## Mitochondrial cytochrome c (VIT_18s0001g05810) in Vitis vinifera [B2LXS2]

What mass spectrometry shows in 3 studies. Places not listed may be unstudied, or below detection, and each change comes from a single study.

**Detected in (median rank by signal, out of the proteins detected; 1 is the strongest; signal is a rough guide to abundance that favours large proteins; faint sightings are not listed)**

- berry skin (Vitis vinifera with Vitis labrusca) | rank 350 of 820 (1 study)
- leaf petiole | rank 890 of 3900 (1 study)
- leaf petiole (Vitis vinifera with Grapevine red blotch virus) | rank 1200 of 4000 (1 study)
- berry skin (Vitis vinifera with Vitis berlandieri with Vitis riparia) | rank 590 of 1000 (1 study)
- leaf (Vitis vinifera with Grapevine red blotch virus) | rank 1600 of 3000 (1 study)
- leaf | rank 1700 of 2900 (1 study)

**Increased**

- veraison vs pre-veraison [berry mesocarp of Niagara Rosada grapevine]: 4.8x (n=3)
- post-veraison vs pre-veraison [berry mesocarp of Niagara Rosada grapevine]: 5.1x (n=3)